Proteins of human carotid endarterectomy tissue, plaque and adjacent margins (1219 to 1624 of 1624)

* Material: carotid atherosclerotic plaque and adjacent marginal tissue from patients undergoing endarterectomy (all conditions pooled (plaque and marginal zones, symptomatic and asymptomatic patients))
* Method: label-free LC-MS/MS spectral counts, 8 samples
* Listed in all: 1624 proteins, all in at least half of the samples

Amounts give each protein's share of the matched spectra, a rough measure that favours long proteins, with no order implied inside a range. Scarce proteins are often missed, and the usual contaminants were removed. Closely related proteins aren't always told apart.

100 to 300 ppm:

| gene | description |
| --- | --- |
| ADD1 | Alpha-adducin |
| AIP | AH receptor-interacting protein |
| AKR1C1 | Aldo-keto reductase family 1 member C1 |
| ANG | Angiogenin |
| ANTXR1 | Anthrax toxin receptor 1 |
| APP | Amyloid-beta precursor protein |
| ARL3 | ADP-ribosylation factor-like protein 3 |
| ARL8A | ADP-ribosylation factor-like protein 8A |
| ARPP19 | cAMP-regulated phosphoprotein 19 |
| B2M | Beta-2-microglobulin |
| BLMH | Bleomycin hydrolase |
| BPGM | Bisphosphoglycerate mutase |
| C1QA | Complement C1q subcomponent subunit A |
| C1QBP | Complement component 1 Q subcomponent-binding protein, mitochondrial |
| CAMK1 | Calcium/calmodulin-dependent protein kinase type 1 |
| CAVIN2 | Caveolae-associated protein 2 |
| CD34 | Hematopoietic progenitor cell antigen CD34 |
| CDH1 | Cadherin-1 |
| CDH11 | Cadherin-11 |
| CDV3 | Protein CDV3 homolog |
| CLTA | Clathrin light chain A |
| COL8A1 | Collagen alpha-1(VIII) chain |
| CPN2 | Carboxypeptidase N subunit 2 |
| CTHRC1 | Collagen triple helix repeat-containing protein 1 |
| CTSA | Lysosomal protective protein |
| DAPK3 | Death-associated protein kinase 3 |
| DPP7 | Dipeptidyl peptidase 2 |
| EFHD2 | EF-hand domain-containing protein D2 |
| EIF2S1 | Eukaryotic translation initiation factor 2 subunit 1 |
| ENOPH1 | Enolase-phosphatase E1 |
| EPS15L1 | Epidermal growth factor receptor substrate 15-like 1 |
| EWSR1 | RNA-binding protein EWS |
| FCER1G | High affinity immunoglobulin epsilon receptor subunit gamma |
| GLRX3 | Glutaredoxin-3 |
| GNAI3 | Guanine nucleotide-binding protein G(i) subunit alpha-3 |
| GNB4 | Guanine nucleotide-binding protein subunit beta-4 |
| GNG5 | Guanine nucleotide-binding protein G(I)/G(S)/G(O) subunit gamma-5 |
| GOT1 | Aspartate aminotransferase, cytoplasmic |
| GPC6 | Glypican-6 |
| GSPT1 | Eukaryotic peptide chain release factor GTP-binding subunit ERF3A |
| GSTT2B | Glutathione S-transferase theta-2B |
| H1-10 | Histone H1.10 |
| H1-5 | Histone H1.5 |
| H6PD | GDH/6PGL endoplasmic bifunctional protein |
| HAPLN3 | Hyaluronan and proteoglycan link protein 3 |
| HDHD2 | Haloacid dehalogenase-like hydrolase domain-containing protein 2 |
| HIBADH | 3-hydroxyisobutyrate dehydrogenase, mitochondrial |
| HLA-C | HLA class I histocompatibility antigen, C alpha chain |
| HPR | Haptoglobin-related protein |
| HSPB8 | Heat shock protein beta-8 |
| IGFBP6 | Insulin-like growth factor-binding protein 6 |
| IGKV2D-29 | Immunoglobulin kappa variable 2D-29 |
| IL4I1 | L-amino-acid oxidase |
| KIAA1671 | Uncharacterized protein KIAA1671 |
| LMO7 | LIM domain only protein 7 |
| LNPK | Endoplasmic reticulum junction formation protein lunapark |
| LSM6 | U6 snRNA-associated Sm-like protein LSm6 |
| MAP2K1 | Dual specificity mitogen-activated protein kinase kinase 1 |
| MCFD2 | Multiple coagulation factor deficiency protein 2 |
| MLEC | Malectin |
| MOB1A | MOB kinase activator 1A |
| MPRIP | Myosin phosphatase Rho-interacting protein |
| MTAP | S-methyl-5'-thioadenosine phosphorylase |
| MYOZ1 | Myozenin-1 |
| NACA | Nascent polypeptide-associated complex subunit alpha, muscle-specific form |
| NAP1L1 | Nucleosome assembly protein 1-like 1 |
| NUDT5 | ADP-sugar pyrophosphatase |
| OXCT1 | Succinyl-CoA:3-ketoacid coenzyme A transferase 1, mitochondrial |
| PDAP1 | 28 kDa heat- and acid-stable phosphoprotein |
| PDHA1 | Pyruvate dehydrogenase E1 component subunit alpha, somatic form, mitochondrial |
| PGLYRP2 | N-acetylmuramoyl-L-alanine amidase |
| PIN1 | Peptidyl-prolyl cis-trans isomerase NIMA-interacting 1 |
| PIP4K2A | Phosphatidylinositol 5-phosphate 4-kinase type-2 alpha |
| PLPBP | Pyridoxal phosphate homeostasis protein |
| PPFIBP1 | Liprin-beta-1 |
| PPP1CA | Serine/threonine-protein phosphatase PP1-alpha catalytic subunit |
| PSIP1 | PC4 and SFRS1-interacting protein |
| PSMB3 | Proteasome subunit beta type-3 |
| PSMB8 | Proteasome subunit beta type-8 |
| PTGR1 | Prostaglandin reductase 1 |
| PTMA | Prothymosin alpha |
| PTPA | Serine/threonine-protein phosphatase 2A activator |
| PYGM | Glycogen phosphorylase, muscle form |
| QARS1 | Glutamine--tRNA ligase |
| RALB | Ras-related protein Ral-B |
| RCN3 | Reticulocalbin-3 |
| RECQL | ATP-dependent DNA helicase Q1 |
| RPL27 | Large ribosomal subunit protein eL27 |
| RPL31 | Large ribosomal subunit protein eL31 |
| RPL34 | Large ribosomal subunit protein eL34 |
| RPS20 | Small ribosomal subunit protein uS10 |
| RPS24 | Small ribosomal subunit protein eS24 |
| RPS6 | Small ribosomal subunit protein eS6 |
| SARNP | SAP domain-containing ribonucleoprotein |
| SELENOM | Selenoprotein M |
| SGCE | Epsilon-sarcoglycan |
| SLC14A1 | Urea transporter 1 |
| SLC44A2 | Choline transporter-like protein 2 |
| SNRPD2 | Small nuclear ribonucleoprotein Sm D2 |
| SNRPD3 | Small nuclear ribonucleoprotein Sm D3 |
| SPCS3 | Signal peptidase complex subunit 3 |
| SPECC1 | Cytospin-B |
| SPON1 | Spondin-1 |
| SPR | Sepiapterin reductase |
| STAT3 | Signal transducer and activator of transcription 3 |
| STK24 | Serine/threonine-protein kinase 24 |
| SUCLG2 | Succinate--CoA ligase [GDP-forming] subunit beta, mitochondrial |
| SUSD5 | Sushi domain-containing protein 5 |
| TARDBP | TAR DNA-binding protein 43 |
| TIMP1 | Metalloproteinase inhibitor 1 |
| TINAGL1 | Tubulointerstitial nephritis antigen-like |
| TJP2 | Tight junction protein 2 |
| TMED7 | Transmembrane emp24 domain-containing protein 7 |
| TNS3 | Tensin-3 |
| TTN | Titin |
| UBE2L3 | Ubiquitin-conjugating enzyme E2 L3 |
| VAPA | Vesicle-associated membrane protein-associated protein A |
| VDAC3 | Non-selective voltage-gated ion channel VDAC3 |
| XPO1 | Exportin-1 |
| YBX3 | Y-box-binding protein 3 |

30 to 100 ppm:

| gene name | name |
| --- | --- |
| ABI1 | Abl interactor 1 |
| ACADM | Medium-chain specific acyl-CoA dehydrogenase, mitochondrial |
| ACOT13 | Acyl-coenzyme A thioesterase 13 |
| ACSS2 | Acetyl-coenzyme A synthetase, cytoplasmic |
| ACTR1B | Beta-centractin |
| ADI1 | Acireductone dioxygenase |
| AHNAK2 | Protein AHNAK2 |
| AHSP | Alpha-hemoglobin-stabilizing protein |
| AIFM1 | Apoptosis-inducing factor 1, mitochondrial |
| AK4 | Adenylate kinase 4, mitochondrial |
| ANKRD26 | Ankyrin repeat domain-containing protein 26 |
| ANO6 | Anoctamin-6 |
| AP1M1 | AP-1 complex subunit mu-1 |
| AP2A2 | AP-2 complex subunit alpha-2 |
| AP3S1 | AP-3 complex subunit sigma-1 |
| ARF4 | ADP-ribosylation factor 4 |
| ASPN | Asporin |
| ATG3 | Ubiquitin-like-conjugating enzyme ATG3 |
| ATP5ME | ATP synthase F(0) complex subunit e, mitochondrial |
| ATP5MF | ATP synthase F(0) complex subunit f, mitochondrial |
| ATP6V0D1 | V-type proton ATPase subunit d 1 |
| ATP6V1G1 | V-type proton ATPase subunit G 1 |
| ATP6V1H | V-type proton ATPase subunit H |
| BCR | Breakpoint cluster region protein |
| BDH2 | Dehydrogenase/reductase SDR family member 6 |
| BOLA2 | BolA-like protein 2 |
| BST1 | ADP-ribosyl cyclase/cyclic ADP-ribose hydrolase 2 |
| BST2 | Bone marrow stromal antigen 2 |
| BTF3L4 | Transcription factor BTF3 homolog 4 |
| C11orf54 | Ester hydrolase C11orf54 |
| C1QTNF5 | Complement C1q tumor necrosis factor-related protein 5 |
| C4A | Complement C4-A |
| C4BPB | C4b-binding protein beta chain |
| CAB39L | Calcium-binding protein 39-like |
| CAMP | Cathelicidin antimicrobial peptide |
| CARHSP1 | Calcium-regulated heat-stable protein 1 |
| CARS1 | Cysteine--tRNA ligase, cytoplasmic |
| CAV2 | Caveolin-2 |
| CCDC6 | Coiled-coil domain-containing protein 6 |
| CCDC80 | Coiled-coil domain-containing protein 80 |
| CD163 | Scavenger receptor cysteine-rich type 1 protein M130 |
| CD36 | Platelet glycoprotein 4 |
| CD58 | Lymphocyte function-associated antigen 3 |
| CD59 | CD59 glycoprotein |
| CD63 | CD63 antigen |
| CDIPT | CDP-diacylglycerol--inositol 3-phosphatidyltransferase |
| CHMP2A | Charged multivesicular body protein 2a |
| CISD2 | CDGSH iron-sulfur domain-containing protein 2 |
| CKB | Creatine kinase B-type |
| CLIP1 | CAP-Gly domain-containing linker protein 1 |
| CNTN1 | Contactin-1 |
| COPB2 | Coatomer subunit beta' |
| COPE | Coatomer subunit epsilon |
| CPNE1 | Copine-1 |
| CPQ | Carboxypeptidase Q |
| CPVL | Probable serine carboxypeptidase CPVL |
| CSNK2B | Casein kinase II subunit beta |
| CST3 | Cystatin-C |
| CTSL | Procathepsin L |
| CXCL12 | Stromal cell-derived factor 1 |
| CYB5A | Cytochrome b5 |
| CYC1 | Cytochrome c1, heme protein, mitochondrial |
| DAD1 | Dolichyl-diphosphooligosaccharide--protein glycosyltransferase subunit DAD1 |
| DBN1 | Drebrin |
| DDX19A | ATP-dependent RNA helicase DDX19A |
| DDX5 | Probable ATP-dependent RNA helicase DDX5 |
| DDX6 | Probable ATP-dependent RNA helicase DDX6 |
| DECR1 | 2,4-dienoyl-CoA reductase [(3E)-enoyl-CoA-producing], mitochondrial |
| DENR | Density-regulated protein |
| DIABLO | Diablo IAP-binding mitochondrial protein |
| DLAT | Dihydrolipoyllysine-residue acetyltransferase component of pyruvate dehydrogenase complex, mitochondrial |
| DNAJA1 | DnaJ homolog subfamily A member 1 |
| DNAJA2 | DnaJ homolog subfamily A member 2 |
| DNAJB4 | DnaJ homolog subfamily B member 4 |
| DPP3 | Dipeptidyl peptidase 3 |
| ECI1 | Enoyl-CoA delta isomerase 1, mitochondrial |
| EIF2AK2 | Interferon-induced, double-stranded RNA-activated protein kinase |
| EIF3A | Eukaryotic translation initiation factor 3 subunit A |
| EIF3B | Eukaryotic translation initiation factor 3 subunit B |
| EIF3L | Eukaryotic translation initiation factor 3 subunit L |
| EIF4B | Eukaryotic translation initiation factor 4B |
| EIF4G1 | Eukaryotic translation initiation factor 4 gamma 1 |
| EIF4G2 | Eukaryotic translation initiation factor 4 gamma 2 |
| EIF5 | Eukaryotic translation initiation factor 5 |
| EIF6 | Eukaryotic translation initiation factor 6 |
| EPB41 | Protein 4.1 |
| EPB42 | Protein 4.2 |
| EPS8 | Epidermal growth factor receptor kinase substrate 8 |
| ERAP1 | Endoplasmic reticulum aminopeptidase 1 |
| FAM114A1 | Protein NOXP20 |
| FAM162A | Protein FAM162A |
| FCGR3A | Low affinity immunoglobulin gamma Fc region receptor III-A |
| FCGRT | IgG receptor FcRn large subunit p51 |
| FDPS | Farnesyl pyrophosphate synthase |
| FLOT1 | Flotillin-1 |
| FN3KRP | Ketosamine-3-kinase |
| FSTL1 | Follistatin-related protein 1 |
| FUNDC2 | FUN14 domain-containing protein 2 |
| GALK1 | Galactokinase |
| GALM | Galactose mutarotase |
| GBP2 | Guanylate-binding protein 2 |
| GFUS | GDP-L-fucose synthase |
| GGCT | Gamma-glutamylcyclotransferase |
| GLUL | Glutamine synthetase |
| GMDS | GDP-mannose 4,6 dehydratase |
| GMPPB | Mannose-1-phosphate guanylyltransferase catalytic subunit beta |
| GORASP2 | Golgi reassembly-stacking protein 2 |
| GPC1 | Glypican-1 |
| GPNMB | Transmembrane glycoprotein NMB |
| GULP1 | PTB domain-containing engulfment adapter protein 1 |
| GUSB | Beta-glucuronidase |
| GYPC | Glycophorin-C |
| H2AZ1 | Histone H2A.Z |
| HBG2 | Hemoglobin subunit gamma-2 |
| HGS | Hepatocyte growth factor-regulated tyrosine kinase substrate |
| HIP1 | Huntingtin-interacting protein 1 |
| HK3 | Hexokinase-3 |
| HMGCL | Hydroxymethylglutaryl-CoA lyase, mitochondrial |
| HNRNPA0 | Heterogeneous nuclear ribonucleoprotein A0 |
| IARS2 | Isoleucine--tRNA ligase, mitochondrial |
| ICAM1 | Intercellular adhesion molecule 1 |
| IGFBP3 | Insulin-like growth factor-binding protein 3 |
| IGHG3 | Immunoglobulin heavy constant gamma 3 |
| IGHV2-70D | Immunoglobulin heavy variable 2-70D |
| IGHV3-49 | Immunoglobulin heavy variable 3-49 |
| IGHV4-34 | Immunoglobulin heavy variable 4-34 |
| IGHV5-51 | Immunoglobulin heavy variable 5-51 |
| IGKV2-30 | Immunoglobulin kappa variable 2-30 |
| IGKV2D-24 | Probable non-functional immunoglobulin kappa variable 2D-24 |
| IGLV7-46 | Immunoglobulin lambda variable 7-46 |
| IPO7 | Importin-7 |
| ISOC1 | Isochorismatase domain-containing protein 1 |
| ITGA11 | Integrin alpha-11 |
| ITGA2B | Integrin alpha-IIb |
| ITLN1 | Intelectin-1 |
| JAM3 | Junctional adhesion molecule C |
| KCNAB2 | Voltage-gated potassium channel subunit beta-2 |
| KPNA3 | Importin subunit alpha-4 |
| KRAS | GTPase KRas |
| LACTB | Serine beta-lactamase-like protein LACTB, mitochondrial |
| LAMB1 | Laminin subunit beta-1 |
| LAMTOR3 | Ragulator complex protein LAMTOR3 |
| LILRB1 | Leukocyte immunoglobulin-like receptor subfamily B member 1 |
| LIMD1 | LIM domain-containing protein 1 |
| LIPA | Lysosomal acid lipase/cholesteryl ester hydrolase |
| LNPEP | Leucyl-cystinyl aminopeptidase |
| LONP1 | Lon protease homolog, mitochondrial |
| LRPPRC | Leucine-rich PPR motif-containing protein, mitochondrial |
| LRRC47 | Leucine-rich repeat-containing protein 47 |
| LRRFIP2 | Leucine-rich repeat flightless-interacting protein 2 |
| LSM2 | U6 snRNA-associated Sm-like protein LSm2 |
| LTBP4 | Latent-transforming growth factor beta-binding protein 4 |
| M6PR | Cation-dependent mannose-6-phosphate receptor |
| MAGT1 | Dolichyl-diphosphooligosaccharide--protein glycosyltransferase subunit MAGT1 |
| MAMDC2 | MAM domain-containing protein 2 |
| MAOA | Amine oxidase [flavin-containing] A |
| MAP2 | Microtubule-associated protein 2 |
| MAT2A | S-adenosylmethionine synthase isoform type-2 |
| MCTS1 | Malignant T-cell-amplified sequence 1 |
| MGST3 | Glutathione S-transferase 3, mitochondrial |
| MPI | Mannose-6-phosphate isomerase |
| MPP1 | 55 kDa erythrocyte membrane protein |
| MSRB3 | Methionine-R-sulfoxide reductase B3 |
| MTCH2 | Mitochondrial carrier homolog 2 |
| MYDGF | Myeloid-derived growth factor |
| MYO6 | Unconventional myosin-VI |
| NAXD | ATP-dependent (S)-NAD(P)H-hydrate dehydratase |
| NDUFA4 | Cytochrome c oxidase subunit NDUFA4 |
| NDUFA5 | NADH dehydrogenase [ubiquinone] 1 alpha subcomplex subunit 5 |
| NDUFS3 | NADH dehydrogenase [ubiquinone] iron-sulfur protein 3, mitochondrial |
| NDUFS4 | NADH dehydrogenase [ubiquinone] iron-sulfur protein 4, mitochondrial |
| NDUFV1 | NADH dehydrogenase [ubiquinone] flavoprotein 1, mitochondrial |
| NDUFV2 | NADH dehydrogenase [ubiquinone] flavoprotein 2, mitochondrial |
| NIPSNAP2 | Protein NipSnap homolog 2 |
| NPNT | Nephronectin |
| NT5DC1 | 5'-nucleotidase domain-containing protein 1 |
| NUCKS1 | Nuclear ubiquitous casein and cyclin-dependent kinase substrate 1 |
| NUMA1 | Nuclear mitotic apparatus protein 1 |
| OCC1 | Overexpressed in colon carcinoma 1 protein |
| OLFML3 | Olfactomedin-like protein 3 |
| OPTN | Optineurin |
| OSBP | Oxysterol-binding protein 1 |
| OSTF1 | Osteoclast-stimulating factor 1 |
| PBDC1 | Protein PBDC1 |
| PCDH7 | Protocadherin-7 |
| PCK2 | Phosphoenolpyruvate carboxykinase [GTP], mitochondrial |
| PCOLCE2 | Procollagen C-endopeptidase enhancer 2 |
| PDCD10 | Programmed cell death protein 10 |
| PDCD5 | Programmed cell death protein 5 |
| PDGFRB | Platelet-derived growth factor receptor beta |
| PEF1 | Peflin |
| PEPD | Xaa-Pro dipeptidase |
| PFDN6 | Prefoldin subunit 6 |
| PID1 | PTB-containing, cubilin and LRP1-interacting protein |
| PLEKHO2 | Pleckstrin homology domain-containing family O member 2 |
| PPP1R2 | Protein phosphatase inhibitor 2 |
| PPP2R2A | Serine/threonine-protein phosphatase 2A 55 kDa regulatory subunit B alpha isoform |
| PPP5C | Serine/threonine-protein phosphatase 5 |
| PREP | Prolyl endopeptidase |
| PRKRA | Interferon-inducible double-stranded RNA-dependent protein kinase activator A |
| PRNP | Major prion protein |
| PRUNE2 | Protein prune homolog 2 |
| PSMB5 | Proteasome subunit beta type-5 |
| PSMB9 | Proteasome subunit beta type-9 |
| PSMD3 | 26S proteasome non-ATPase regulatory subunit 3 |
| PTGDS | Prostaglandin-H2 D-isomerase |
| PYCARD | Apoptosis-associated speck-like protein containing a CARD |
| QDPR | Dihydropteridine reductase |
| RAB1B | Ras-related protein Rab-1B |
| RAB34 | Ras-related protein Rab-34 |
| RAB35 | Ras-related protein Rab-35 |
| RAB5A | Ras-related protein Rab-5A |
| RAD23A | UV excision repair protein RAD23 homolog A |
| RALY | RNA-binding protein Raly |
| RBBP9 | Serine hydrolase RBBP9 |
| RCN2 | Reticulocalbin-2 |
| REEP5 | Receptor expression-enhancing protein 5 |
| REXO2 | Oligoribonuclease, mitochondrial |
| RHD | Blood group Rh(D) polypeptide |
| RNASE3 | Eosinophil cationic protein |
| RO60 | RNA-binding protein RO60 |
| RP2 | Protein XRP2 |
| RPA2 | Replication protein A 32 kDa subunit |
| RPA3 | Replication protein A 14 kDa subunit |
| RPL19 | Large ribosomal subunit protein eL19 |
| RPL21 | Large ribosomal subunit protein eL21 |
| RPL28 | Large ribosomal subunit protein eL28 |
| RPL29 | Large ribosomal subunit protein eL29 |
| RPS12 | Small ribosomal subunit protein eS12 |
| RPS26 | Small ribosomal subunit protein eS26 |
| RPS5 | Small ribosomal subunit protein uS7 |
| RUVBL1 | RuvB-like 1 |
| S100A12 | Protein S100-A12 |
| SDC2 | Syndecan-2 |
| SEC13 | Protein SEC13 homolog |
| SEC61B | Protein transport protein Sec61 subunit beta |
| SEC61G | Protein transport protein Sec61 subunit gamma |
| SF3A1 | Splicing factor 3A subunit 1 |
| SFRP1 | Secreted frizzled-related protein 1 |
| SH3GL1 | Endophilin-A2 |
| SLC16A3 | Monocarboxylate transporter 4 |
| SLC25A5 | ADP/ATP translocase 2 |
| SNAP23 | Synaptosomal-associated protein 23 |
| SNX12 | Sorting nexin-12 |
| SPATA31E1 | Spermatogenesis-associated protein 31E1 |
| SPCS2 | Signal peptidase complex subunit 2 |
| SRM | Spermidine synthase |
| SRP9 | Signal recognition particle 9 kDa protein |
| SSPN | Sarcospan |
| STAM2 | Signal transducing adapter molecule 2 |
| STEAP4 | Metalloreductase STEAP4 |
| STING1 | Stimulator of interferon genes protein |
| STXBP3 | Syntaxin-binding protein 3 |
| SUMF2 | Inactive C-alpha-formylglycine-generating enzyme 2 |
| SURF4 | Surfeit locus protein 4 |
| SYNE1 | Nesprin-1 |
| SYNGR2 | Synaptogyrin-2 |
| SYNJ2BP | Synaptojanin-2-binding protein |
| TECR | Very-long-chain enoyl-CoA reductase |
| TFRC | Transferrin receptor protein 1 |
| THY1 | Thy-1 membrane glycoprotein |
| TIPRL | TIP41-like protein |
| TMC3 | Transmembrane channel-like protein 3 |
| TMX3 | Protein disulfide-isomerase TMX3 |
| TNS2 | Tensin-2 |
| TPPP3 | Tubulin polymerization-promoting protein family member 3 |
| TRAPPC3 | Trafficking protein particle complex subunit 3 |
| TRIM4 | E3 ubiquitin-protein ligase TRIM4 |
| TRIP6 | Thyroid receptor-interacting protein 6 |
| TSG101 | Tumor susceptibility gene 101 protein |
| TSPAN9 | Tetraspanin-9 |
| TTYH2 | Protein tweety homolog 2 |
| TUBB4A | Tubulin beta-4A chain |
| UBA6 | Ubiquitin-like modifier-activating enzyme 6 |
| UBE2I | SUMO-conjugating enzyme UBC9 |
| UBLCP1 | Ubiquitin-like domain-containing CTD phosphatase 1 |
| UBQLN1 | Ubiquilin-1 |
| UCHL3 | Ubiquitin carboxyl-terminal hydrolase isozyme L3 |
| UFC1 | Ubiquitin-fold modifier-conjugating enzyme 1 |
| UNC45A | Protein unc-45 homolog A |
| UQCRQ | Cytochrome b-c1 complex subunit 8 |
| VWA5A | von Willebrand factor A domain-containing protein 5A |
| VWF | von Willebrand factor |
| WASF2 | Actin-binding protein WASF2 |
| WASL | Actin nucleation-promoting factor WASL |
| YBX1 | Y-box-binding protein 1 |